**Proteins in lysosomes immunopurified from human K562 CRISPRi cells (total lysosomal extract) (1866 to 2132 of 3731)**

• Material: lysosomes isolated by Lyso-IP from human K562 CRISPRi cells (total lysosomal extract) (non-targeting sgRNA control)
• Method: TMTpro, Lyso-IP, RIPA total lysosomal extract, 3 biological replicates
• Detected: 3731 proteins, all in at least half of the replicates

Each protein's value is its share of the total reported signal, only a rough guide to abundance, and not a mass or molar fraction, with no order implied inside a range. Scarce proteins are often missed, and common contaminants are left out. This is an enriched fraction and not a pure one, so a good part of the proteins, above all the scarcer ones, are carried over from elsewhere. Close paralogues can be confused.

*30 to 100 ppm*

| gene name | name | known location |
| --- | --- | --- |
| ABHD17B | Alpha/beta hydrolase domain-containing protein 17B | cell membrane and recycling endosome membrane |
| ACAA2 | 3-ketoacyl-CoA thiolase, mitochondrial | mitochondrion |
| ACTL6A | Actin-like protein 6A | nucleus |
| ACVR1 | Activin receptor type-1 | membrane |
| ADAR | Double-stranded RNA-specific adenosine deaminase | cytoplasm and nucleus |
| ADD1 | Alpha-adducin | cytoplasm and cytoskeleton |
| ADD2 | Beta-adducin | cytoplasm and cytoskeleton |
| ALDH9A1 | 4-trimethylaminobutyraldehyde dehydrogenase | cytoplasm and cytosol |
| ALG1 | Chitobiosyldiphosphodolichol beta-mannosyltransferase | endoplasmic reticulum |
| ANXA11 | Annexin A11 | cytoplasm and melanosome |
| AP1M2 | AP-1 complex subunit mu-2 | Golgi and cytoplasmic vesicle |
| AP1S2 | AP-1 complex subunit sigma-2 | Golgi and cytoplasmic vesicle membrane |
| APH1A | Gamma-secretase subunit APH-1A | endoplasmic reticulum and Golgi |
| APOO | MICOS complex subunit MIC26 | mitochondrion and secreted |
| ARFGAP1 | ADP-ribosylation factor GTPase-activating protein 1 | cytoplasm and Golgi |
| ARHGAP22 | Rho GTPase-activating protein 22 | cytoplasm and nucleus |
| ARL1 | ADP-ribosylation factor-like protein 1 | Golgi and membrane |
| ARL4A | ADP-ribosylation factor-like protein 4A | cell membrane and cytoplasm |
| ARPC5 | Actin-related protein 2/3 complex subunit 5 | cytoplasm and cytoskeleton |
| ARRDC3 | Arrestin domain-containing protein 3 | cytoplasm and cell membrane |
| ATP5F1D | ATP synthase F(1) complex subunit delta, mitochondrial | mitochondrion |
| ATRN | Attractin | cell membrane and secreted |
| ATXN10 | Ataxin-10 | cytoplasm and perinuclear region |
| AURKA | Aurora kinase A | cytoplasm and cytoskeleton |
| BET1 | BET1 homolog | endoplasmic reticulum and Golgi |
| BICD2 | Protein bicaudal D homolog 2 | Golgi and cytoplasm |
| BOP1 | Ribosome biogenesis protein BOP1 | nucleus and nucleolus |
| BROX | BRO1 domain-containing protein BROX | nucleus |
| C1GALT1 | Glycoprotein-N-acetylgalactosamine 3-beta-galactosyltransferase 1 | membrane |
| CBS | Cystathionine beta-synthase | cytoplasm and nucleus |
| CCDC106 | Coiled-coil domain-containing protein 106 | nucleus |
| CCNY | Cyclin-Y | cell membrane and nucleus |
| CDK6 | Cyclin-dependent kinase 6 | cytoplasm and nucleus |
| CDKAL1 | Threonylcarbamoyladenosine tRNA methylthiotransferase | endoplasmic reticulum |
| CERS2 | Ceramide synthase 2 | endoplasmic reticulum |
| CHERP | Calcium homeostasis endoplasmic reticulum protein | cytoplasm and perinuclear region |
| CHMP4A | Charged multivesicular body protein 4a | cytoplasmic vesicle membrane and late endosome membrane |
| CIR1 | Corepressor interacting with RBPJ 1 | nucleus and cytoplasm |
| CIT | Citron Rho-interacting kinase | cytoplasm |
| CKM | Creatine kinase M-type | cytoplasm |
| CLCN5 | H(+)/Cl(-) exchange transporter 5 | Golgi and endosome membrane |
| CLCN6 | H(+)/Cl(-) exchange transporter 6 | late endosome membrane |
| CLN3 | Battenin | lysosome and late endosome |
| CLPB | Mitochondrial disaggregase | mitochondrion |
| COA4 | Cytochrome c oxidase assembly factor 4 homolog, mitochondrial | mitochondrion |
| COCH | Cochlin | secreted and extracellular space |
| COPG1 | Coatomer subunit gamma-1 | cytoplasm and Golgi |
| CORO1B | Coronin-1B | cytoplasm and cytoskeleton |
| CORO2A | Coronin-2A |  |
| COX5A | Cytochrome c oxidase subunit 5A, mitochondrial | mitochondrion |
| CPSF4 | Cleavage and polyadenylation specificity factor subunit 4 | nucleus |
| CRTAP | Cartilage-associated protein | secreted and extracellular space |
| CSNK2A3 | Casein kinase II subunit alpha 3 |  |
| CWC25 | Pre-mRNA-splicing factor CWC25 homolog | nucleus |
| CWF19L2 | CWF19-like protein 2 |  |
| CYB561A3 | Lysosomal membrane ascorbate-dependent ferrireductase CYB561A3 | late endosome membrane and lysosome |
| CYFIP2 | Cytoplasmic FMR1-interacting protein 2 | cytoplasm and nucleus |
| DDX4 | Probable ATP-dependent RNA helicase DDX4 | cytoplasm and perinuclear region |
| DDX46 | Probable ATP-dependent RNA helicase DDX46 | nucleus and cajal body |
| DDX47 | Probable ATP-dependent RNA helicase DDX47 | nucleus and nucleolus |
| DDX49 | Probable ATP-dependent RNA helicase DDX49 | nucleus and nucleolus |
| DEF8 | Differentially expressed in FDCP 8 homolog |  |
| DGCR2 | Integral membrane protein DGCR2/IDD | membrane |
| DHX36 | ATP-dependent DNA/RNA helicase DHX36 | nucleus and cytoplasm |
| DIAPH3 | Protein diaphanous homolog 3 | cytoplasm and nucleus |
| DIP2B | Disco-interacting protein 2 homolog B | cell projection and dendrite |
| DLK1 | Protein delta homolog 1 | membrane and cytoplasm |
| DNAJC5 | DnaJ homolog subfamily C member 5 | cytoplasm and cytosol |
| DOCK7 | Dedicator of cytokinesis protein 7 | cell projection and axon |
| DSTYK | Dual serine/threonine and tyrosine protein kinase | cytoplasm and cell membrane |
| EBNA1BP2 | Probable rRNA-processing protein EBP2 | nucleus and nucleolus |
| ECH1 | Delta(3,5)-Delta(2,4)-dienoyl-CoA isomerase, mitochondrial | mitochondrion and peroxisome |
| ECM1 | Extracellular matrix protein 1 | secreted and extracellular space |
| EEF1E1 | Eukaryotic translation elongation factor 1 epsilon-1 | cytoplasm and cytosol |
| EIF1B | Eukaryotic translation initiation factor 1b |  |
| EIF3J | Eukaryotic translation initiation factor 3 subunit J | cytoplasm |
| EIF4E | Eukaryotic translation initiation factor 4E | cytoplasm and p-body |
| EMC4 | ER membrane protein complex subunit 4 | endoplasmic reticulum |
| EPCAM | Epithelial cell adhesion molecule | lateral cell membrane and cell junction |
| ERAL1 | GTPase Era, mitochondrial | mitochondrion |
| ERBIN | Erbin | cell junction and hemidesmosome |
| ERGIC2 | Endoplasmic reticulum-Golgi intermediate compartment protein 2 | endoplasmic reticulum and Golgi |
| FADS1 | Acyl-CoA (8-3)-desaturase | endoplasmic reticulum and mitochondrion |
| FADS3 | Fatty acid desaturase 3 | endoplasmic reticulum |
| FAM114A2 | Protein FAM114A2 |  |
| FAM136A | Protein FAM136A |  |
| FGFR1 | Fibroblast growth factor receptor 1 | cell membrane and nucleus |
| FHOD1 | FH1/FH2 domain-containing protein 1 | cytoplasm and cytoskeleton |
| FKBP15 | FK506-binding protein 15 | cytoplasm and cell projection |
| FLVCR1 | Choline/ethanolamine transporter FLVCR1 | cell membrane and mitochondrion |
| FXR2 | RNA-binding protein FXR2 | cytoplasm and cytoplasmic ribonucleoprotein granule |
| GABARAP | Gamma-aminobutyric acid receptor-associated protein | cytoplasmic vesicle and autophagosome membrane |
| GALNT12 | Polypeptide N-acetylgalactosaminyltransferase 12 | Golgi |
| GALNT6 | Polypeptide N-acetylgalactosaminyltransferase 6 | Golgi |
| GDI1 | Rab GDP dissociation inhibitor alpha | cytoplasm and Golgi |
| GEMIN5 | Gem-associated protein 5 | nucleus and nucleoplasm |
| GGT2P | Inactive glutathione hydrolase 2 | cytoplasm and perinuclear region |
| GLRX5 | Glutaredoxin-related protein 5, mitochondrial | mitochondrion |
| GLUL | Glutamine synthetase | cytoplasm and cytosol |
| GNPAT | Dihydroxyacetone phosphate acyltransferase | peroxisome |
| GOSR2 | Golgi SNAP receptor complex member 2 | Golgi and endoplasmic reticulum |
| GPAA1 | GPI-anchor transamidase component GPAA1 | endoplasmic reticulum |
| GPD2 | Glycerol-3-phosphate dehydrogenase, mitochondrial | mitochondrion |
| GPR107 | Protein GPR107 | cell membrane and Golgi |
| GPR89B | Golgi pH regulator B | Golgi |
| GYPC | Glycophorin-C | cell membrane |
| HACL1 | 2-hydroxyacyl-CoA lyase 1 | peroxisome |
| HBS1L | HBS1-like protein | cytoplasm |
| HEATR1 | HEAT repeat-containing protein 1 | nucleus and nucleolus |
| HIP1 | Huntingtin-interacting protein 1 | cytoplasm and nucleus |
| HMGCS1 | Hydroxymethylglutaryl-CoA synthase, cytoplasmic | cytoplasm |
| HOMER3 | Homer protein homolog 3 | cytoplasm and postsynaptic density |
| HSDL2 | Hydroxysteroid dehydrogenase-like protein 2 | peroxisome and mitochondrion |
| IDE | Insulin-degrading enzyme | cytoplasm and cytosol |
| IDH3B | Isocitrate dehydrogenase [NAD] subunit beta, mitochondrial | mitochondrion |
| IFNAR1 | Interferon alpha/beta receptor 1 | cell membrane and late endosome |
| IFNGR1 | Interferon gamma receptor 1 | cell membrane |
| IMP3 | U3 small nucleolar ribonucleoprotein protein IMP3 | nucleus and nucleolus |
| ITGB5 | Integrin beta-5 | cell membrane |
| KEAP1 | Kelch-like ECH-associated protein 1 | cytoplasm and nucleus |
| KIF16B | Kinesin-like protein KIF16B | cytoplasm and cytoskeleton |
| KIF5A | Kinesin heavy chain isoform 5A | cytoplasm and perinuclear region |
| KIFBP | KIF-binding protein | cytoplasm and cytoskeleton |
| KXD1 | KxDL motif-containing protein 1 | lysosome |
| LDAH | Lipid droplet-associated hydrolase | lipid droplet and endoplasmic reticulum |
| LEMD2 | LEM domain-containing protein 2 | nucleus and cytoplasm |
| LRRC57 | Leucine-rich repeat-containing protein 57 | membrane |
| LRRC8C | Volume-regulated anion channel subunit LRRC8C | cell membrane and endoplasmic reticulum |
| LSM12 | Protein LSM12 | cytoplasm |
| LUC7L2 | Putative RNA-binding protein Luc7-like 2 | nucleus and nucleoplasm |
| LUC7L3 | Luc7-like protein 3 | nucleus |
| LYZ | Lysozyme C | secreted |
| MCOLN1 | Mucolipin-1 | late endosome membrane and lysosome |
| ME2 | NAD-dependent malic enzyme, mitochondrial | mitochondrion |
| MFF | Mitochondrial fission factor | mitochondrion and peroxisome |
| MFN2 | Mitofusin-2 | mitochondrion |
| MGAT4B | Alpha-1,3-mannosyl-glycoprotein 4-beta-N-acetylglucosaminyltransferase B | Golgi |
| MITD1 | MIT domain-containing protein 1 | late endosome membrane and midbody |
| MRPL38 | Large ribosomal subunit protein mL38 | mitochondrion |
| MRPL4 | Large ribosomal subunit protein uL4m | mitochondrion |
| MRPL50 | Large ribosomal subunit protein mL50 | mitochondrion |
| MRPS34 | Small ribosomal subunit protein mS34 | mitochondrion |
| MRPS5 | Small ribosomal subunit protein uS5m | mitochondrion |
| MRPS6 | Small ribosomal subunit protein bS6m | mitochondrion |
| MT-ND2 | NADH-ubiquinone oxidoreductase chain 2 | mitochondrion |
| MTHFR | Methylenetetrahydrofolate reductase (NADPH) |  |
| MTPN | Myotrophin | cytoplasm and nucleus |
| MYO1C | Unconventional myosin-Ic | cytoplasm and nucleus |
| NBR1 | Next to BRCA1 gene 1 protein | cytoplasm and cytoplasmic vesicle |
| NCOA4 | Nuclear receptor coactivator 4 | cytoplasmic vesicle and autophagosome |
| NDRG2 | Protein NDRG2 | cytoplasm and perinuclear region |
| NEDD4 | E3 ubiquitin-protein ligase NEDD4 | cytoplasm and nucleus |
| NIPSNAP3A | Protein NipSnap homolog 3A | cytoplasm and cytosol |
| NIPSNAP3B | Protein NipSnap homolog 3B |  |
| NKAPD1 | Uncharacterized protein NKAPD1 |  |
| NSFL1C | NSFL1 cofactor p47 | nucleus and Golgi |
| NUDT19 | Acyl-coenzyme A diphosphatase NUDT19 | peroxisome |
| NUP160 | Nuclear pore complex protein Nup160 | nucleus and nuclear pore complex |
| NUP188 | Nucleoporin NUP188 | nucleus and nuclear pore complex |
| NUSAP1 | Nucleolar and spindle-associated protein 1 | cytoplasm and nucleus |
| NUTF2 | Nuclear transport factor 2 | cytoplasm and cytosol |
| OBSL1 | Obscurin-like protein 1 | cytoplasm and cytoskeleton |
| ODR4 | Protein odr-4 homolog | membrane |
| PAM16 | Mitochondrial import inner membrane translocase subunit TIM16 | mitochondrion |
| PDAP1 | 28 kDa heat- and acid-stable phosphoprotein |  |
| PDCD5 | Programmed cell death protein 5 |  |
| PDIA5 | Protein disulfide-isomerase A5 | endoplasmic reticulum |
| PDLIM7 | PDZ and LIM domain protein 7 | cytoplasm and cytoskeleton |
| PGAM1 | Phosphoglycerate mutase 1 |  |
| PGM2 | Phosphopentomutase | cytoplasm and cytosol |
| PIGS | GPI-anchor transamidase component PIGS | endoplasmic reticulum |
| PKN2 | Serine/threonine-protein kinase N2 | cytoplasm and nucleus |
| PKN3 | Serine/threonine-protein kinase N3 | nucleus and cytoplasm |
| PLOD1 | Procollagen-lysine,2-oxoglutarate 5-dioxygenase 1 | rough endoplasmic reticulum membrane |
| POFUT1 | GDP-fucose protein O-fucosyltransferase 1 | endoplasmic reticulum |
| POMGNT1 | Protein O-linked-mannose beta-1,2-N-acetylglucosaminyltransferase 1 | Golgi |
| PPP2R2A | Serine/threonine-protein phosphatase 2A 55 kDa regulatory subunit B alpha isoform |  |
| PPP4C | Serine/threonine-protein phosphatase 4 catalytic subunit | cytoplasm and nucleus |
| PRKCA | Protein kinase C alpha type | cytoplasm and cell membrane |
| PRMT8 | Protein arginine N-methyltransferase 8 | cell membrane |
| PRPF3 | U4/U6 small nuclear ribonucleoprotein Prp3 | nucleus |
| PSMA1 | Proteasome subunit alpha type-1 | cytoplasm and nucleus |
| PSMB5 | Proteasome subunit beta type-5 | cytoplasm and nucleus |
| PSMD4 | 26S proteasome non-ATPase regulatory subunit 4 |  |
| PSMD5 | 26S proteasome non-ATPase regulatory subunit 5 |  |
| PTPN11 | Tyrosine-protein phosphatase non-receptor type 11 | cytoplasm and nucleus |
| RAB30 | Ras-related protein Rab-30 | membrane and Golgi |
| RABAC1 | Prenylated Rab acceptor protein 1 | cell membrane and cytoplasm |
| RAD23A | UV excision repair protein RAD23 homolog A | nucleus |
| RAE1 | mRNA export factor RAE1 | cytoplasm and nucleus |
| RB1CC1 | RB1-inducible coiled-coil protein 1 | nucleus and cytoplasm |
| RBBP7 | Histone-binding protein RBBP7 | nucleus |
| RBM4 | RNA-binding protein 4 | nucleus and nucleolus |
| RDH11 | Retinol dehydrogenase 11 | endoplasmic reticulum |
| RELT | Tumor necrosis factor receptor superfamily member 19L | cell membrane and cytoplasm |
| RIF1 | Telomere-associated protein RIF1 | nucleus and chromosome |
| RMDN3 | Regulator of microtubule dynamics protein 3 | mitochondrion and cytoplasm |
| RNF130 | E3 ubiquitin-protein ligase RNF130 | membrane and cytoplasm |
| RNPS1 | RNA-binding protein with serine-rich domain 1 | nucleus and cytoplasm |
| RPL35 | Large ribosomal subunit protein uL29 | cytoplasm |
| RPS28 | Small ribosomal subunit protein eS28 | cytoplasm and cytosol |
| RPS6KA3 | Ribosomal protein S6 kinase alpha-3 | nucleus and cytoplasm |
| RRAGB | Ras-related GTP-binding protein B | cytoplasm and lysosome |
| RTN3 | Reticulon-3 | endoplasmic reticulum and Golgi |
| SAGE1 | Sarcoma antigen 1 | nucleus |
| SAP18 | Histone deacetylase complex subunit SAP18 | nucleus and cytoplasm |
| SCAMP4 | Secretory carrier-associated membrane protein 4 | membrane |
| SCCPDH | Saccharopine dehydrogenase-like oxidoreductase |  |
| SCYL1 | N-terminal kinase-like protein | cytoplasm and cytoskeleton |
| SEC16A | Protein transport protein Sec16A | endoplasmic reticulum and Golgi |
| SEC23A | Protein transport protein Sec23A | cytoplasmic vesicle and copii-coated vesicle membrane |
| SEC24B | Protein transport protein Sec24B | cytoplasmic vesicle and copii-coated vesicle membrane |
| SEPTIN8 | Septin-8 | cytoplasm and cytoskeleton |
| SGMS1 | Phosphatidylcholine:ceramide cholinephosphotransferase 1 | Golgi |
| SGTA | Small glutamine-rich tetratricopeptide repeat-containing protein alpha | cytoplasm and nucleus |
| SH3GL1 | Endophilin-A2 | cytoplasm and early endosome membrane |
| SLC15A4 | Solute carrier family 15 member 4 | lysosome and endosome membrane |
| SLC25A24 | Mitochondrial adenyl nucleotide antiporter SLC25A24 | mitochondrion |
| SLC30A6 | Zinc transporter 6 | Golgi |
| SLC35F2 | Solute carrier family 35 member F2 | membrane |
| SLC43A1 | Large neutral amino acids transporter small subunit 3 | cell membrane and apical cell membrane |
| SNRNP40 | U5 small nuclear ribonucleoprotein 40 kDa protein | nucleus |
| SPART | Spartin | cytoplasm and midbody |
| SRM | Spermidine synthase |  |
| SRRM2 | Serine/arginine repetitive matrix protein 2 | nucleus |
| STAT1 | Signal transducer and activator of transcription 1-alpha/beta | cytoplasm and nucleus |
| STON2 | Stonin-2 | cytoplasm and membrane |
| SURF4 | Surfeit locus protein 4 | endoplasmic reticulum and Golgi |
| SYCP1 | Synaptonemal complex protein 1 | nucleus and chromosome |
| SYNGR2 | Synaptogyrin-2 | cytoplasmic vesicle membrane and cytoplasmic vesicle |
| SYP | Synaptophysin | cytoplasmic vesicle and secretory vesicle |
| TACO1 | Translational activator of cytochrome c oxidase 1 | mitochondrion |
| TBC1D23 | TBC1 domain family member 23 | Golgi and cytoplasmic vesicle |
| TES | Testin | cytoplasm and cell junction |
| TFB2M | Dimethyladenosine transferase 2, mitochondrial | mitochondrion |
| TMEM104 | Transmembrane protein 104 | membrane |
| TMEM106C | Transmembrane protein 106C | endoplasmic reticulum and membrane |
| TMEM168 | Transmembrane protein 168 | nucleus |
| TMEM179B | Transmembrane protein 179B | membrane |
| TMEM185B | Transmembrane protein 185B | membrane |
| TMEM9 | Proton-transporting V-type ATPase complex assembly regulator TMEM9 | lysosome and late endosome membrane |
| TMEM97 | Sigma intracellular receptor 2 | rough endoplasmic reticulum membrane and nucleus |
| TRAF4 | TNF receptor-associated factor 4 | cytoplasm and nucleus |
| TRAPPC3 | Trafficking protein particle complex subunit 3 | Golgi and endoplasmic reticulum |
| TSPAN6 | Tetraspanin-6 | membrane |
| TUBB6 | Tubulin beta-6 chain | cytoplasm and cytoskeleton |
| TXLNA | Alpha-taxilin |  |
| TXNDC12 | Thioredoxin domain-containing protein 12 | endoplasmic reticulum |
| UBAP2L | Ubiquitin-associated protein 2-like | nucleus and chromosome |
| UBE2K | Ubiquitin-conjugating enzyme E2 K | cytoplasm |
| UBE2M | NEDD8-conjugating enzyme Ubc12 |  |
| UBQLN2 | Ubiquilin-2 | cytoplasm and nucleus |
| UFSP2 | Ufm1-specific protease 2 | endoplasmic reticulum and cytoplasm |
| UQCRHL | Cytochrome b-c1 complex subunit 6-like, mitochondrial | mitochondrion |
| UROD | Uroporphyrinogen decarboxylase | cytoplasm and cytosol |
| USE1 | Vesicle transport protein USE1 | endoplasmic reticulum |
| USP5 | Ubiquitin carboxyl-terminal hydrolase 5 | cytoplasm and stress granule |
| USP9X | Ubiquitin carboxyl-terminal hydrolase 9X | cytoplasm and cytosol |
| VANGL1 | Vang-like protein 1 | cell membrane |
| VMA22 | Vacuolar ATPase assembly protein VMA22 | endosome and lysosome |
| VPS4A | Vacuolar protein sorting-associated protein 4A | late endosome membrane and midbody |
| VRK1 | Serine/threonine-protein kinase VRK1 | nucleus and cytoplasm |
| WDR20 | WD repeat-containing protein 20 | cytoplasm and nucleus |
| YTHDF3 | YTH domain-containing family protein 3 | cytoplasm and cytosol |
| ZNF121 | Zinc finger protein 121 | nucleus |
| ZNF706 | Zinc finger protein 706 | cytoplasm and nucleus |
| ZNRD2 | Protein ZNRD2 | cytoplasm |